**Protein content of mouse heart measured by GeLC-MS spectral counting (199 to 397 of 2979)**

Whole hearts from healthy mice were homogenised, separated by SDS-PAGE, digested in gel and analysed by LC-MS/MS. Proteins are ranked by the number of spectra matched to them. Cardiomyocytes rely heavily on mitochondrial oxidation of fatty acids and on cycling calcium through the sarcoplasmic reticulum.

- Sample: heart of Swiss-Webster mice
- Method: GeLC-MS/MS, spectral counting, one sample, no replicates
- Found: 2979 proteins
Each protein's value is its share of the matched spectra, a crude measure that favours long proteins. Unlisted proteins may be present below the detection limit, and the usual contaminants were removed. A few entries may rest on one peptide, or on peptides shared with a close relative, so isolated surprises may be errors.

| Rank | Gene | Protein name | Share (%) |
| --- | --- | --- | --- |
| 199 | Dctn1 | Dynactin subunit 1 | 0.1 |
| 200 | Hsdl2 | Hydroxysteroid dehydrogenase-like protein 2 | 0.1 |
| 201 | Prdx2 | Peroxiredoxin-2 | 0.1 |
| 202 | Ywhaz | 14-3-3 protein zeta/delta | 0.1 |
| 203 | Trap1 | Heat shock protein 75 kDa, mitochondrial | 0.1 |
| 204 | Aifm1 | Apoptosis-inducing factor 1, mitochondrial | 0.1 |
| 205 | Rtn4 | Reticulon-4 | 0.099 |
| 206 | Ugcgl1 | UDP-glucose:glycoprotein glucosyltransferase 1 | 0.099 |
| 207 | Tpp2 | Tripeptidyl-peptidase 2 | 0.097 |
| 208 | Slc8a1 | Sodium/calcium exchanger 1 | 0.097 |
| 209 | Ndufb10 | NADH dehydrogenase [ubiquinone] 1 beta subcomplex subunit 10 | 0.096 |
| 210 | Pgm1 | Phosphoglucomutase-1 | 0.096 |
| 211 | Acss1 | Acetyl-coenzyme A synthetase 2-like, mitochondrial | 0.096 |
| 212 | Trim72 | Tripartite motif-containing protein 72 | 0.096 |
| 213 | Wdr1 | WD repeat-containing protein 1 | 0.096 |
| 214 | Cfh | Complement factor H | 0.096 |
| 215 | Anxa2 | Annexin A2 | 0.095 |
| 216 | Cd36 | Platelet glycoprotein 4 | 0.095 |
| 217 | Lrp1 | Prolow-density lipoprotein receptor-related protein 1 | 0.094 |
| 218 | Ganab | Neutral alpha-glucosidase AB | 0.093 |
| 219 | Hyou1 | Hypoxia up-regulated protein 1 | 0.093 |
| 220 | Cps1 | Carbamoyl-phosphate synthase [ammonia], mitochondrial | 0.093 |
| 221 | Ndufb7 | NADH dehydrogenase [ubiquinone] 1 beta subcomplex subunit 7 | 0.092 |
| 222 | Ak1 | Adenylate kinase isoenzyme 1 | 0.092 |
| 223 | Csrp3 | Cysteine and glycine-rich protein 3 | 0.092 |
| 224 | Spna1 | Spectrin alpha chain, erythrocyte | 0.092 |
| 225 | Clip1 | CAP-Gly domain-containing linker protein 1 | 0.091 |
| 226 | Got1 | Aspartate aminotransferase, cytoplasmic | 0.091 |
| 227 | Apoa1 | Apolipoprotein A-I | 0.091 |
| 228 | Usp5 | Ubiquitin carboxyl-terminal hydrolase 5 | 0.091 |
| 229 | Canx | Calnexin | 0.091 |
| 230 | Ddb1 | DNA damage-binding protein 1 | 0.089 |
| 231 | Cox4i1 | Cytochrome c oxidase subunit 4 isoform 1, mitochondrial | 0.089 |
| 232 | Ndufa9 | NADH dehydrogenase [ubiquinone] 1 alpha subcomplex subunit 9, mitochondrial | 0.089 |
| 233 | Crat | Carnitine O-acetyltransferase | 0.089 |
| 234 | Acads | Short-chain specific acyl-CoA dehydrogenase, mitochondrial | 0.087 |
| 235 | Eif3a | Eukaryotic translation initiation factor 3 subunit A | 0.087 |
| 236 | Fgb | Fibrinogen beta chain | 0.087 |
| 237 | Hpx | Hemopexin | 0.087 |
| 238 | Gpi1 | Glucose-6-phosphate isomerase | 0.087 |
| 239 | Gja1 | Gap junction alpha-1 protein | 0.086 |
| 240 | Cspg4 | Chondroitin sulfate proteoglycan 4 | 0.086 |
| 241 | ND4 | NADH-ubiquinone oxidoreductase chain 4 | 0.085 |
| 242 | Hibadh | 3-hydroxyisobutyrate dehydrogenase, mitochondrial | 0.085 |
| 243 | Ndrg2 | Protein NDRG2 | 0.085 |
| 244 | Fabp4 | Fatty acid-binding protein, adipocyte | 0.085 |
| 245 | Xirp1 | Xin actin-binding repeat-containing protein 1 | 0.085 |
| 246 | Tns1 | Tensin-1 | 0.085 |
| 247 | Pcx | Putative uncharacterized protein | 0.085 |
| 248 | Casq2 | Calsequestrin-2 | 0.084 |
| 249 | Slc25a20 | Mitochondrial carnitine/acylcarnitine carrier protein | 0.084 |
| 250 | Cand1 | Cullin-associated NEDD8-dissociated protein 1 | 0.083 |
| 251 | Acot13 | Acyl-coenzyme A thioesterase 13 | 0.083 |
| 252 | Ank3 | Ankyrin-3 | 0.083 |
| 253 | ND1 | NADH-ubiquinone oxidoreductase chain 1 | 0.083 |
| 254 | Myom1 | Myomesin-1 | 0.083 |
| 255 | Igf2r | Cation-independent mannose-6-phosphate receptor | 0.083 |
| 256 | Mthfd1 | C-1-tetrahydrofolate synthase, cytoplasmic | 0.083 |
| 257 | Eno2 | Gamma-enolase | 0.083 |
| 258 | LOC100044223 | Alpha-enolase | 0.082 |
| 259 | Ktn1 | Kinectin | 0.082 |
| 260 | Ppa2 | Inorganic pyrophosphatase 2, mitochondrial | 0.082 |
| 261 | Gdi2 | Rab GDP dissociation inhibitor beta | 0.082 |
| 262 | Nme2 | Nucleoside diphosphate kinase B | 0.082 |
| 263 | Phb2 | Prohibitin-2 | 0.081 |
| 264 | Sdhc | Succinate dehydrogenase cytochrome b560 subunit, mitochondrial | 0.081 |
| 265 | Oplah | 5-oxoprolinase | 0.081 |
| 266 | Slc4a1 | Band 3 anion transport protein | 0.081 |
| 267 | Apool | MICOS complex subunit Mic27 | 0.081 |
| 268 | Fyco1 | FYVE and coiled-coil domain-containing protein 1 | 0.081 |
| 269 | Hsd17b4 | Peroxisomal multifunctional enzyme type 2 | 0.08 |
| 270 | Ywhag | 14-3-3 protein gamma | 0.08 |
| 271 | AI314180 | Proteasome-associated protein ECM29 homolog | 0.08 |
| 272 | Prep | Prolyl endopeptidase | 0.078 |
| 273 | Golgb1 | golgi autoantigen, golgin subfamily b, macrogolgin 1 | 0.078 |
| 274 | Pdia3 | Protein disulfide-isomerase A3 | 0.078 |
| 275 | Acad9 | Complex I assembly factor ACAD9, mitochondrial | 0.078 |
| 276 | Pitrm1 | Presequence protease, mitochondrial | 0.078 |
| 277 | Ndufa12 | NADH dehydrogenase [ubiquinone] 1 alpha subcomplex subunit 12 | 0.077 |
| 278 | Dlst | Dihydrolipoyllysine-residue succinyltransferase component of 2-oxoglutarate dehydrogenase complex, mitochondrial | 0.077 |
| 279 | Itih4 | Inter alpha-trypsin inhibitor, heavy chain 4 | 0.076 |
| 280 | C1qbp | Complement component 1 Q subcomponent-binding protein, mitochondrial | 0.076 |
| 281 | Ttn | Titin | 0.076 |
| 282 | Hsp90aa1 | Heat shock protein HSP 90-alpha | 0.076 |
| 283 | Gbas | Protein NipSnap homolog 2 | 0.076 |
| 284 | Lnpep | Leucyl-cystinyl aminopeptidase | 0.076 |
| 285 | Sod2 | Superoxide dismutase [Mn], mitochondrial | 0.075 |
| 286 | Afg3l2 | Mitochondrial inner membrane m-AAA protease component AFG3L2 | 0.075 |
| 287 | Prdx1 | Peroxiredoxin-1 | 0.075 |
| 288 | Slc25a13 | Electrogenic aspartate/glutamate antiporter SLC25A13, mitochondrial | 0.075 |
| 289 | Atp1a2 | Sodium/potassium-transporting ATPase subunit alpha-2 | 0.075 |
| 290 | Anxa5 | Annexin A5 | 0.074 |
| 291 | Akr1b3 | Aldose reductase | 0.074 |
| 292 | Iars | Isoleucyl-tRNA synthetase, cytoplasmic | 0.074 |
| 293 | Psmd2 | 26S proteasome non-ATPase regulatory subunit 2 | 0.073 |
| 294 | Fgg | Fibrinogen gamma chain | 0.073 |
| 295 | Hdlbp | Vigilin | 0.073 |
| 296 | Ank1 | Ankyrin-1 | 0.073 |
| 297 | Gart | Trifunctional purine biosynthetic protein adenosine-3 | 0.073 |
| 298 | Actb | Actin, cytoplasmic 1 | 0.072 |
| 299 | Serpinh1 | Serpin H1 | 0.072 |
| 300 | Try4 | Trypsin-4 | 0.072 |
| 301 | Car2 | Carbonic anhydrase 2 | 0.072 |
| 302 | Hibch | 3-hydroxyisobutyryl-CoA hydrolase, mitochondrial | 0.072 |
| 303 | Calr | Calreticulin | 0.072 |
| 304 | Ndufa13 | NADH dehydrogenase [ubiquinone] 1 alpha subcomplex subunit 13 | 0.071 |
| 305 | Clic4 | Chloride intracellular channel protein 4 | 0.071 |
| 306 | Glud1 | Glutamate dehydrogenase 1, mitochondrial | 0.071 |
| 307 | Pebp1 | Phosphatidylethanolamine-binding protein 1 | 0.071 |
| 308 | Ppp1r3a | Protein phosphatase 1 regulatory subunit 3A | 0.071 |
| 309 | Pi4ka | Phosphatidylinositol 4-kinase alpha | 0.071 |
| 310 | Crip2 | Cysteine-rich protein 2 | 0.069 |
| 311 | Ndufa11 | NADH dehydrogenase [ubiquinone] 1 alpha subcomplex subunit 11 | 0.069 |
| 312 | Mpi | Mannose-6-phosphate isomerase | 0.069 |
| 313 | P4hb | Protein disulfide-isomerase | 0.068 |
| 314 | Uba52 | Ubiquitin-ribosomal protein eL40 fusion protein | 0.068 |
| 315 | Speg | Striated muscle-specific serine/threonine-protein kinase | 0.068 |
| 316 | Mrc1 | Macrophage mannose receptor 1 | 0.068 |
| 317 | Chchd3 | MICOS complex subunit Mic19 | 0.067 |
| 318 | Tubb4 | Tubulin beta-4 chain | 0.067 |
| 319 | Acly | ATP-citrate synthase | 0.067 |
| 320 | Mtor | Serine/threonine-protein kinase mTOR | 0.067 |
| 321 | Cox6c | Cytochrome c oxidase subunit 6C | 0.067 |
| 322 | Kif5b | Kinesin-1 heavy chain | 0.067 |
| 323 | Lars | Leucyl-tRNA synthetase, cytoplasmic | 0.067 |
| 324 | Prdx3 | Thioredoxin-dependent peroxide reductase, mitochondrial | 0.066 |
| 325 | Gfm1 | Elongation factor G, mitochondrial | 0.066 |
| 326 | Tfrc | Transferrin receptor protein 1 | 0.066 |
| 327 | Ctnna1 | Catenin alpha-1 | 0.066 |
| 328 | Eif4g1 | Eukaryotic translation initiation factor 4 gamma 1 | 0.066 |
| 329 | Vps13a | Intermembrane lipid transfer protein VPS13A | 0.066 |
| 330 | Xpo1 | Exportin-1 | 0.066 |
| 331 | Itih1 | Inter-alpha-trypsin inhibitor heavy chain H1 | 0.066 |
| 332 | Ptrf | Polymerase I and transcript release factor | 0.066 |
| 333 | Pcca | Propionyl-CoA carboxylase alpha chain, mitochondrial | 0.066 |
| 334 | Sec31a | Protein transport protein Sec31A | 0.066 |
| 335 | Pgam1 | Phosphoglycerate mutase 1 | 0.066 |
| 336 | Gvin1 | Interferon-induced very large GTPase 1 | 0.065 |
| 337 | Itgb1 | Integrin beta-1 | 0.065 |
| 338 | Vps13d | Vacuolar protein sorting 13D | 0.065 |
| 339 | Rock2 | Rho-associated protein kinase 2 | 0.065 |
| 340 | Golga4 | Golgin subfamily A member 4 | 0.064 |
| 341 | Usp24 | Ubiquitin carboxyl-terminal hydrolase 24 | 0.064 |
| 342 | Eif4a1 | Eukaryotic initiation factor 4A-I | 0.064 |
| 343 | Arhgdia | Rho GDP-dissociation inhibitor 1 | 0.064 |
| 344 | Copb2 | Coatomer subunit beta' | 0.064 |
| 345 | Ndufs8 | NADH dehydrogenase [ubiquinone] iron-sulfur protein 8, mitochondrial | 0.064 |
| 346 | Snd1 | Staphylococcal nuclease domain-containing protein 1 | 0.064 |
| 347 | Prdx5 | Peroxiredoxin-5, mitochondrial | 0.064 |
| 348 | Ide | Insulin-degrading enzyme | 0.063 |
| 349 | Gpd1 | Glycerol-3-phosphate dehydrogenase [NAD(+)], cytoplasmic | 0.063 |
| 350 | Nomo1 | BOS complex subunit NOMO1 | 0.063 |
| 351 | Coq5 | 2-methoxy-6-polyprenyl-1,4-benzoquinol methylase, mitochondrial | 0.063 |
| 352 | Rps3 | Small ribosomal subunit protein uS3 | 0.063 |
| 353 | Ckb | Creatine kinase B-type | 0.063 |
| 354 | LOC633594 | LOC633594 protein | 0.063 |
| 355 | Gstm2 | Glutathione S-transferase Mu 2 | 0.063 |
| 356 | Npepps | Puromycin-sensitive aminopeptidase | 0.063 |
| 357 | Ap2b1 | AP-2 complex subunit beta | 0.063 |
| 358 | Hspb1 | Heat shock protein beta-1 | 0.062 |
| 359 | Atp1b1 | Sodium/potassium-transporting ATPase subunit beta-1 | 0.062 |
| 360 | Rpn2 | Dolichyl-diphosphooligosaccharide--protein glycosyltransferase subunit 2 | 0.062 |
| 361 | Adprhl1 | Inactive ADP-ribosyltransferase ARH2 | 0.062 |
| 362 | Gys1 | Glycogen [starch] synthase, muscle | 0.062 |
| 363 | ND5 | NADH dehydrogenase subunit 5 | 0.061 |
| 364 | Myh11 | Myosin-11 | 0.061 |
| 365 | Rab1 | Ras-related protein Rab-1A | 0.061 |
| 366 | Nrap | Nebulin-related-anchoring protein | 0.061 |
| 367 | Mccc1 | Methylcrotonoyl-CoA carboxylase subunit alpha, mitochondrial | 0.061 |
| 368 | Lamb2 | Laminin subunit beta-2 | 0.061 |
| 369 | Ptges2 | Prostaglandin E synthase 2 | 0.061 |
| 370 | Cast | Calpastatin | 0.061 |
| 371 | Rab7 | Ras-related protein Rab-7a | 0.061 |
| 372 | Hectd1 | E3 ubiquitin-protein ligase HECTD1 | 0.059 |
| 373 | Cobll1 | Cordon-bleu protein-like 1 | 0.059 |
| 374 | Aars | Alanyl-tRNA synthetase, cytoplasmic | 0.059 |
| 375 | Car3 | Carbonic anhydrase 3 | 0.058 |
| 376 | Aldh6a1 | Methylmalonate-semialdehyde/malonate-semialdehyde dehydrogenase [acylating], mitochondrial | 0.058 |
| 377 | Esd | S-formylglutathione hydrolase | 0.058 |
| 378 | Nedd4 | E3 ubiquitin-protein ligase NEDD4 | 0.058 |
| 379 | IPI00761611 | Ring finger protein 213 | 0.058 |
| 380 | Upf1 | Regulator of nonsense transcripts 1 | 0.058 |
| 381 | Slc16a1 | Monocarboxylate transporter 1 | 0.058 |
| 382 | Vars | Valyl-tRNA synthetase | 0.057 |
| 383 | Unc45b | Protein unc-45 homolog B | 0.057 |
| 384 | Gm11273 | cytochrome c oxidase, subunit Vb | 0.057 |
| 385 | Prdx6 | Peroxiredoxin-6 | 0.057 |
| 386 | Slk | STE20-like serine/threonine-protein kinase | 0.057 |
| 387 | Eif3b | Eukaryotic translation initiation factor 3 subunit B | 0.057 |
| 388 | Eea1 | Early endosome antigen 1 | 0.057 |
| 389 | Tpm1 | Tropomyosin alpha-1 chain | 0.056 |
| 390 | Cryab | Alpha-crystallin B chain | 0.056 |
| 391 | Ppp2r1a | Serine/threonine-protein phosphatase 2A 65 kDa regulatory subunit A alpha isoform | 0.056 |
| 392 | Vps35 | Vacuolar protein sorting-associated protein 35 | 0.056 |
| 393 | Idh1 | Isocitrate dehydrogenase [NADP] cytoplasmic | 0.056 |
| 394 | Fam62a | Extended synaptotagmin-1 | 0.055 |
| 395 | Gsto1 | Glutathione S-transferase omega-1 | 0.055 |
| 396 | Cad | Multifunctional protein CAD | 0.055 |
| 397 | Krt19 | Keratin, type I cytoskeletal 19 | 0.055 |